## cntf, ciliary neurotrophic factor, Danio rerio

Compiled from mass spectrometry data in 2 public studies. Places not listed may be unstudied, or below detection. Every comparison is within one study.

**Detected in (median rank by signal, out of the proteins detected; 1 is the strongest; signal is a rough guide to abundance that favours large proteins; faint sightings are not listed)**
ventricle: rank 2100 of 5000 (1 study)
atrium: rank 2700 of 5300 (1 study)

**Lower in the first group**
day 18 (early stationary phase) vs day 7 (mid-exponential phase), in zebrafish PAC2 embryonic cell line cultured cells: quantified only in day 7 (n=3)